Mus musculus Manba – Beta-mannosidase

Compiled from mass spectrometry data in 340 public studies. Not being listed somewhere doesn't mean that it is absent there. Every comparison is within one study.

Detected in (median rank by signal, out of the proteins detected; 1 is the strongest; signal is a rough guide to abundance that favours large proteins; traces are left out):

  podocytes	#88 of 7400 (1 study)
  reprogrammed hepatocytes	#180 of 3800 (1 study)
  liver sinusoidal endothelial cells	#340 of 6500 (1 study)
  small intestine	#370 of 6900 (1 study)
  liver endothelial cells	#400 of 4100 (1 study)
  preosteoclasts	#640 of 5600 (1 study)
  urine	#280 of 610 (5 studies, 160 to 410)
  glomeruli	#1200 of 9700 (1 study)
  lineage-negative bone marrow cells	#860 of 4000 (1 study)
  alveolar macrophages	#870 of 4000 (1 study)
  bone marrow-derived dendritic cells (Mus musculus with Murine coronavirus)	#760 of 2600 (1 study)
  blood myeloid cells	#1200 of 6000 (1 study)
  peritoneal mast cells	#1100 of 4700 (1 study)
  splenic red pulp macrophages	#1300 of 6400 (1 study)
  cerebrospinal fluid	#730 of 1900 (4 studies, 660 to 900)
  saliva	#900 of 2700 (1 study)
  lung fibroblasts	#1500 of 7100 (1 study)
  hematopoietic progenitor cells	#1500 of 6600 (1 study)
  blood basophils	#1100 of 3700 (1 study)
  pancreatic islets	#1600 of 7200 (4 studies, 760 to 3300)
  bone marrow-derived macrophages	#1400 of 5600 (10 studies, middle half 1100 to 1900)
  kidney tubules	#1500 of 6100 (2 studies, 1400 to 1500)
  osteoclasts	#1100 of 3400 (1 study)
  pancreatic cancer cells	#1600 of 7100 (1 study)
  macrophages	#1500 of 5500 (2 studies, 1200 to 1700)
  MH22a cells	#1600 of 6300 (1 study)
  N9 microglia	#1600 of 6300 (1 study)
  cortical astrocytes	#1700 of 6500 (1 study)
  lung tumor	#1500 of 5500 (1 study)
  B16 cells	#1600 of 5600 (1 study)
  synovial fluid cells	#1200 of 3100 (1 study)
  CD8+ T cells	#1800 of 6800 (7 studies, 910 to 4500)
  Hoxb8-FL cells	#1100 of 2600 (1 study)
  B cells	#1900 of 7500 (1 study)
  colon epithelial cells	#1900 of 6800 (3 studies, 1600 to 1900)
  CD4+ T cells	#1900 of 7100 (6 studies, 1200 to 3800)
  AML cells	#1700 of 5600 (1 study)
  Hoxb8-derived macrophages	#1700 of 5100 (2 studies, 1400 to 1900)
  IMG microglial cells	#2100 of 7700 (2 studies, 1600 to 2600)
  kidney	#1800 of 5800 (20 studies, middle half 1400 to 2300)
  Hepa 1-6 cells	#2100 of 7800 (1 study)
  bone marrow	#2100 of 7600 (2 studies, 1700 to 2500)
  kidney (Mus musculus with Mouse kidney parvovirus)	#1100 of 2100 (1 study)
  forebrain	#2100 of 7600 (1 study)
  T cells	#1900 of 6100 (3 studies, 820 to 3200)
  naive CD8+ T cells	#1700 of 4700 (2 studies, 1400 to 1900)
  blood progenitor cells	#2300 of 8300 (1 study)
  fibroblasts	#2200 of 7900 (1 study)
  natural killer cells	#1700 of 4600 (2 studies, 1300 to 2100)
  bone marrow-derived dendritic cells	#1400 of 2900 (2 studies, 600 to 2100)
  testis	#2500 of 9500 (2 studies, 1400 to 3700)
  spleen	#2300 of 7800 (8 studies, middle half 2000 to 3100)
  ovary	#2200 of 6900 (2 studies, 2100 to 2300)
  small intestine epithelium	#1800 of 4900 (1 study)
  J774A.1 cells	#2000 of 5900 (1 study)
  skin fibroblasts	#2000 of 5400 (1 study)
  spleen T cells	#1600 of 3300 (1 study)
  lung neutrophils	#1700 of 4000 (2 studies, 1500 to 1900)
  liver	#2000 of 5300 (64 studies, middle half 1500 to 2400)
  peritoneal exudate cells	#1900 of 4700 (1 study)
  bone marrow neutrophils	#1800 of 4100 (2 studies)
  immortalized bone marrow-derived macrophages	#2000 of 5100 (3 studies, 1300 to 2700)
  Hoxb8-derived neutrophils	#1800 of 3900 (1 study)
  aorta	#2000 of 4800 (1 study)
  microglia	#2300 of 6100 (8 studies, middle half 1400 to 2600)
  cardiac outflow tract	#2300 of 6200 (1 study)
  spinal cord macrophages	#2700 of 8400 (1 study)
  naive CD4+ T cells	#1900 of 4200 (2 studies, 1700 to 2100)
  preMegE bone marrow progenitors	#1900 of 4200 (1 study)
  primary hepatocytes	#2100 of 4900 (2 studies, 1500 to 2700)
  cultured microglia	#2500 of 7000 (1 study)
  bone marrow inflammatory monocytes	#2500 of 6700 (1 study)
  Th2 cells	#2600 of 7200 (2 studies, 2500 to 2800)
  cancer-associated fibroblasts	#2300 of 5500 (1 study)
  mIMCD3 cells	#2300 of 5400 (1 study)
  lymph node fibroblastic reticular cells	#1600 of 2800 (1 study)
  intestinal epithelial cells	#2700 of 7300 (1 study)
  forearm bone	#2600 of 6400 (1 study)
  Hoxb8 progenitor cells	#2200 of 4800 (1 study)
  jejunum	#2900 of 7600 (2 studies, 1200 to 4500)
  dorsal root ganglion	#2900 of 7900 (3 studies, 2200 to 4000)
  cardiomyocytes	#2500 of 5800 (2 studies, 2100 to 2900)
  submandibular gland	#2000 of 3600 (1 study)
  γδT17 cells	#2600 of 6100 (1 study)
  brain endothelial cells	#2500 of 5500 (3 studies, 2200 to 3800)
  AML12 cells	#2600 of 5800 (2 studies, 1800 to 3400)
  heart left ventricle	#2500 of 5100 (1 study)
  visceral adipose tissue	#2800 of 6300 (2 studies, 2100 to 3400)
  calvaria	#2300 of 4600 (1 study)
  activated CD4+ T cells	#2400 of 4600 (2 studies, 2200 to 2600)
  cortex	#2900 of 6700 (1 study)
  nucleus pulposus	#2300 of 4300 (1 study)
  gonadal adipose tissue	#2900 of 6400 (1 study)
  thymus	#3200 of 7800 (3 studies, 2400 to 3300)
  bone marrow monocytes	#2300 of 4100 (1 study)
  pancreas	#3100 of 7400 (2 studies, 2600 to 3700)
  MutuDC cells	#2900 of 6400 (1 study)
  Ba/F3 cells	#2600 of 4900 (1 study)
  femur	#2900 of 6200 (1 study)
  sperm	#2500 of 4700 (2 studies, 2400 to 2600)
  hepatocytes	#3100 of 7100 (2 studies, 2700 to 3500)
  paw skin	#3100 of 6900 (2 studies, 2900 to 3300)
  leukemia stem cells	#2900 of 6100 (2 studies, 1600 to 4200)
  distal colon	#2900 of 6000 (1 study)
  astrocytes	#3100 of 6800 (2 studies, 2400 to 3800)
  pelvis	#2900 of 6100 (1 study)
  forebrain excitatory neurons	#2600 of 4700 (1 study)
  NSC-34 cells	#3000 of 6300 (1 study)
  subcutaneous adipose tissue	#3000 of 6200 (2 studies, 2200 to 3800)
  epididymal white adipose tissue	#2800 of 5500 (4 studies, 620 to 3100)
  heart	#2900 of 5700 (8 studies, middle half 2600 to 3000)
  pericytes	#2700 of 5000 (1 study)
  thalamus	#3600 of 8800 (1 study)
  GT1-7 cells	#2400 of 3700 (1 study)
  peritoneal macrophages	#3200 of 6800 (1 study)
  intestine	#3400 of 7600 (3 studies, 940 to 4700)
  mast cells	#3200 of 6600 (1 study)
  lung	#3300 of 7000 (9 studies, middle half 3100 to 4000)
  left atrium	#2900 of 5300 (2 studies, 2400 to 3300)
  colon epithelium (Mus musculus with Citrobacter rodentium)	#3200 of 6300 (1 study)
  hippocampus	#3100 of 5900 (4 studies, 2800 to 4600)
  subcutaneous white adipose tissue	#3400 of 7100 (2 studies, 3200 to 3600)
  colon	#3700 of 8200 (4 studies, 2400 to 5200)
  pancreatic epithelial cells	#3000 of 5400 (1 study)
  BV-2 cells	#3400 of 7100 (2 studies, 3000 to 3900)
  immortalized macrophages	#2900 of 4900 (1 study)
  RAW264.7 cells	#2600 of 3800 (4 studies, 1100 to 3400)
  sublingual gland	#2600 of 3900 (1 study)
  cytotoxic T cells	#3400 of 6600 (5 studies, 2400 to 4400)
  right atrium	#3100 of 5500 (2 studies, 2600 to 3600)
  kidney glomerulus	#4000 of 8800 (1 study)
  diaphragm	#3400 of 6100 (1 study)
  brown adipose tissue	#3400 of 6300 (2 studies, 2900 to 3900)
  iKras PDAC cells	#3100 of 5100 (1 study)
  right ventricle	#3100 of 5000 (2 studies, 2900 to 3300)
  hepatoma cells	#4100 of 8600 (1 study)
  preCFU-E bone marrow progenitors	#3000 of 4400 (1 study)
  thoracic aorta	#4000 of 7900 (1 study)
  gonadal white adipocytes	#3900 of 7600 (1 study)
  lymph node T cells	#3700 of 7000 (1 study)
  ileum	#3500 of 6100 (1 study)
  ML-1 cells	#3800 of 7000 (1 study)
  left ventricle	#3200 of 4900 (3 studies, 2600 to 3300)
  adipose tissue	#3800 of 6500 (1 study)
  stomach	#4100 of 7700 (3 studies, 3400 to 4300)
  BMA3.1A7 cells	#3500 of 5500 (1 study)
  proximal colon	#3700 of 5900 (1 study)
  lung adenocarcinoma cells	#3600 of 5500 (1 study)
  neuroblastoma tumor	#4500 of 8200 (2 studies, 3800 to 5200)
  activated splenocytes	#3500 of 5000 (1 study)
  embryonic stem cells	#4200 of 7200 (5 studies, 3400 to 4800)
  C2C12 cells	#3900 of 6100 (2 studies, 3400 to 4400)
  embryo	#3800 of 5700 (1 study)
  prefrontal cortex	#4000 of 6200 (1 study)
  sciatic nerve	#4300 of 7100 (2 studies, 3900 to 4800)
  primary neurons	#5000 of 9200 (1 study)
  Th17 cells	#4000 of 6000 (1 study)
  large intestine	#4500 of 7300 (1 study)
  muscle stem cells	#4400 of 6900 (1 study)
  embryonic fibroblasts	#4600 of 7300 (8 studies, middle half 3900 to 5100)
  brain	#4700 of 7400 (7 studies, 2900 to 6600)
  spinal cord stem cell cultures	#5200 of 7700 (1 study)
  retina	#5400 of 7700 (1 study)

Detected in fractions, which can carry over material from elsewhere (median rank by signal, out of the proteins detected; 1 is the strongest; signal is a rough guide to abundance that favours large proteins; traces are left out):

  8661 pancreatic cancer cells, culture medium	#91 of 2600 (1 study)
  9091 pancreatic cancer cells, culture medium	#220 of 2700 (1 study)
  reprogrammed hepatocytes, culture medium	#260 of 1700 (1 study)
  kidney tubular epithelial cells, mitochondria	#320 of 1400 (1 study)
  pancreatic cancer cells, culture medium	#530 of 2800 (1 study)
  bone marrow-derived macrophages, culture medium	#360 of 1200 (1 study)
  primary hepatocytes, culture medium	#550 of 2900 (1 study)
  brown adipocytes, mitochondria	#700 of 3200 (1 study)
  brain endothelial cells, culture medium	#590 of 2000 (1 study)
  bone marrow, membranes	#1300 of 8500 (1 study)
  liver, mitochondria	#790 of 2700 (1 study)
  cancer-associated fibroblasts, culture medium	#920 of 3400 (1 study)
  bone marrow, cytoplasm	#1800 of 7300 (1 study)
  brain microvessels, microvascular fragments	#2400 of 9100 (1 study)

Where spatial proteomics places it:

  lysosome	kidney, liver, E14TG2a cells

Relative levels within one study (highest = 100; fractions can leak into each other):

  left atrium 100, right atrium 93, right ventricle 60, left ventricle 36
  liver 100, kidney 65, brain 26
  cultured microglia 100, BV-2 cells 40, microglia 18
  kidney 100, liver 94, brain 38
  bone marrow 100, spleen 97, liver 96, kidney 67, down to brain 25
  dorsal root ganglion 100, paw skin 69, sciatic nerve 26, dorsal spinal cord 21
  fractions of 4T1 cells: motile vesicles 100, 2800 g pellet 20, blebbisomes 8, large extracellular vesicles 5, down to small extracellular vesicles 5

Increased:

  TLR9 ligand added vs none, in Rock1 knockout B cells stimulated with anti-IgM and anti-CD40 — splenic CD23+ B cells from mice, purified and stimulated in vitro — 1.3x (n=4)
  anti-IgM + IL-4 (40 h) vs naive — B cells purified from lymph nodes of adult C57BL/6 mice — 1.6x (n=3)
  T-cadherin siRNA vs control siRNA — C2C12 mouse myotubes — 1.9x (n=4)
  pexidartinib (PLX3397) microglia depletion vs untreated control — cerebrospinal fluid of 3-month-old C57BL/6J mice — 1.6x (n=9)
  CYLD-deficient vs wild-type, day 3 of reprogramming — mouse embryonic fibroblasts and early iPSC colonies during reprogramming with Yamanaka factors — 3x (n=3)
  Lonp1 siRNA knockdown vs non-targeting siRNA, both in Clpp knockout cells — immortalized mouse embryonic fibroblasts — quantified only in CLPP KO + LONP1 KD (n=3)
  Dmxl1 and Dmxl2 double knockout vs control sgRNA — conditioned Opti-MEM medium (secretome) of doxycycline-induced Cas9 mouse embryonic fibroblasts — quantified only in Dmxl1/2 DKO (n=5)
  Lsd1 knockout vs wild type — mouse CCE embryonic stem cells — 1.4x (n=4)
  medium from Atg7 knockout adipocytes vs medium from wild type adipocytes, both on high-fat diet — medium conditioned for 24 h by gonadal white adipose tissue adipocytes from high-fat-diet-fed mice — 1.6x (n=4)
  day 4 neutrophils vs day 0 progenitors, control cells — neutrophils differentiated from mouse Hoxb8 cells for 4 days vs mouse Hoxb8 cell-derived progenitors, before differentiation — 1.5x (n=3)
  AEP knockout vs wild type — kidney lysosomal fractions of mice — 3.3x (n=3)
  unilateral ureteral obstruction vs sham operation — kidney of adult mice — quantified only in UUO (n=5)
  NPLC0393 vs no NPLC0393, both with CCl4 — liver of male C57BL/6 mice — 1.3x (n=3)
  bleomycin-induced fibrosis at day 28 vs healthy day 0 — lung tissue of mice — 1.5x (n=4)
  bleomycin (21 days) vs PBS, in wild type — lung of adult C57BL/6J mice — 1.3x (n=3)
  450 mOsm/l medium vs 350 mOsm/l control, both at 37 °C — quiescent primary lung fibroblasts from mice, grown to confluence in culture — 1.3x (n=2)
  32 °C vs 37 °C, both in 350 mOsm/l medium — quiescent primary lung fibroblasts from mice, grown to confluence in culture — 1.4x (n=2)
  IgE, IL-4 and IL-33 vs untreated — cultured primary mouse mast cells — 1.8x (n=4)
  Ndufs4 knockout vs non-targeting control — allograft tumors of mouse melanoma cells grown in C57BL/6 mice — 1.3x (n=4)
  beta-cell Vps41 knockout vs floxed control — pancreatic islets of female mice — 2.1x (n=3)
  24 h 2D culture of primary hepatocytes vs whole liver — primary hepatocytes isolated from liver of adult male C57BL/6NTac mice and 2D-cultured vs liver of adult male C57BL/6NTac mice — 3.5x (n=8)
  old vs young — back skin of mice — 1.3x (n=4)

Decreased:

  trametinib plus nintedanib (3 days) vs untreated — secreted proteins in concentrated culture supernatant of mouse 9091 pancreatic cancer cells — 2x (n=3)
  activated vs naive — primary B cells from mouse lymph nodes — quantified only in Naive (n=3)
  CD3/CD28 stimulation for 48 h vs not stimulated, Foxk1 knockout — CD8+ T cells from wild-type mice — 5.1x (n=4)
  wild-type C. rodentium-attached cells (6 dpi) vs uninfected — EpCAM+ colonic epithelial cells sorted from distal colon of C57BL/6 mice — 2.3x (n=3)
  CRM12 C. rodentium-attached cells (6 dpi) vs uninfected — EpCAM+ colonic epithelial cells sorted from distal colon of C57BL/6 mice — 1.7x (n=3)
  Clpp knockout vs control, both with non-targeting siRNA — immortalized mouse embryonic fibroblasts — quantified only in control (n=3)
  48 h vs 0 h — mouse embryonic stem cell-derived gastruloids — quantified only in 0 h (n=3)
  72 h vs 0 h — mouse embryonic stem cell-derived gastruloids — quantified only in 0 h (n=3)
  96 h vs 0 h — mouse embryonic stem cell-derived gastruloids — quantified only in 0 h (n=3)
  120 h vs 0 h — mouse embryonic stem cell-derived gastruloids — quantified only in 0 h (n=3)
  cardiac-specific Cox10 knockout vs wild type — heart of young mice — 1.3x (n=5)
  Borcs7 knockout vs vector control — Hoxb8-derived mouse macrophages — 1.5x (n=8)
  CCDC134 knockout vs control sgRen — Hoxb8-immortalized myeloid progenitors from C57BL/6 mice differentiated into macrophages in culture — 1.5x (n=4)
  LPS (24 h) vs untreated, in wild type cells — immortalized adult-derived mouse microglial (IMG) cells — 1.7x (n=3)
  transfected Kdo2-lipid A (1 ng/mL, 24 h) vs untreated — immortalized bone-marrow-derived macrophages from mice — 1.7x (n=3)
  wild-type Citrobacter rodentium infection vs uninfected — intestinal epithelial cells isolated from the colon of mice — 1.8x (n=2)
  Mycobacterium tuberculosis infection (MOI 5, 24 h) vs uninfected — J774.2 mouse macrophage cells — 1.5x (n=3)
  4 weeks vs 1 week of age — kidney of C57BL/6J mice — 2x (n=10)
  Slc33a1 knockout with empty vector vs Slc33a1 cDNA add-back — Slc33a1 knockout KPK mouse lung cancer cells — 1.4x (n=3)
  AML1-ETO-driven vs MLL-AF9-driven leukemia — leukemia stem cell-enriched GFP+Kit+ bone marrow cells from mice transplanted with LSK cells transduced with an oncogene — 2.4x (n=4)
  DEN-induced tumor vs saline-treated liver — mitochondria isolated from liver of adult C3H/HeJ mice — 2.8x (n=8)
  CCl4 vs olive oil control — liver of male C57BL/6 mice — 1.7x (n=3)
  high-fat diet vs chow diet, both vehicle-treated — liver tissue of adult male C57BL/6N mice on a high-fat diet vs liver tissue of adult male C57BL/6N mice on a chow diet — 2.2x (n=3)
  high-fat diet vs normal chow diet — liver of adult male C57BL/6J mice — 2.5x (n=2)
  hepatocyte Tsc1 knockout vs wild type — livers of adult female mice after 24 h fasting — 1.6x (n=4)
  advanced NASH (fibrotic) vs normal — liver of mice — 2x (n=8)
  high-fat diet vs regular chow diet, 3 months — liver of Ldlr-deficient mice — 2.8x (n=6)
  high-fat diet vs regular chow diet, 6 months — liver of Ldlr-deficient mice — 1.8x (n=6)
  hepatocyte-specific Atg7 knockout vs control — cytoplasmic fraction of livers from 3-month-old C57BL/6 mice — 1.7x
  high-fat diet vs normal chow diet — liver of mice — 1.9x (n=8)
  Neisseria OMVs (50 µg/mL, 24 h) vs PBS — mouse macrophages in culture — 1.6x (n=3)
  CpG vs mock — MutuDC dendritic cell line from mouse — 1.9x (n=3)
  BB94 vs DMSO — conditioned medium of cultured pancreatic cancer cells derived from KPCP mouse tumors — 1.7x (n=3)
  IFN-γ and LPS (24 h) vs untreated — mouse RAW264.7 macrophage cell line — 2.3x (n=3, technical repeats)
  Ddx41 KI/KI knock-in vs wild type — retina of mice — 1.8x (n=3)

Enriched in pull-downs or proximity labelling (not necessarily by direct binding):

  LysoTag lysosome IP vs mock IP, wild-type VPS35 — anti-HA pull-downs from immortalized mouse embryonic fibroblasts — 32x (n=6)
  LysoTag lysosome IP vs mock IP, VPS35 D620N — anti-HA pull-downs from immortalized mouse embryonic fibroblasts — 69x (n=6)
  HRP-coated E. coli phagosome labeling vs unlabeled E. coli control — phagosome lumen proximity-labeling pull-downs from immortalized mouse bone marrow-derived macrophages — 34x (n=3)
  LysoTag (L+) lysosome IP vs control (L-) IP — lysosome immunoprecipitates from liver of adult mice — 97x (n=3)
  TMEM192-3xHA anti-HA LysoIP vs untagged background, cells expressing human APOE3 — anti-HA lysosome immunoprecipitates from mouse Neuro-2a neuroblastoma cells — 27x (n=3)

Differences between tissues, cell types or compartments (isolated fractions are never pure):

  MoVes vs small EVs — extracellular vesicles from mouse 4T1 breast cancer cells — 24x higher (n=3)
  MoVes vs large EVs — extracellular vesicles from mouse 4T1 breast cancer cells — 17x higher (n=3)
  brain capillary fraction vs whole brain lysate — Mus musculus — 2.8x higher (n=4)
  distal vs proximal colon epithelium — Mus musculus — 2.7x higher (n=4)
  dorsal spinal cord vs dorsal root ganglia — Mus musculus — 4.8x lower (n=6)
  kidney vs brain — Mus musculus — 2.5x higher (n=2)
  kidney vs brain — Mus musculus — 2.6x higher (n=2)
  kidney vs liver, ZT10 — Mus musculus nuclear extract — 3.1x higher (n=3)
  left atrium vs left ventricle — heart tissue of mice — 2.8x higher (n=3)
  lobule layer 8 vs lobule layer 1 — hepatocytes sorted by CD73 and E-cadherin from mouse liver — 2.8x lower (n=5)
  liver vs brain — Mus musculus — 3.9x higher (n=2)
  liver vs brain — Mus musculus — 2.5x higher (n=2)
  sorted mast cells vs total peritoneal exudate cells — Mus musculus — 2.3x higher (n=6)
  preCFU-E vs preMegE, both wild type — Mus musculus — 2.5x lower (n=3)
  right atrium vs right ventricle — heart tissue of mice — 1.5x higher (n=3)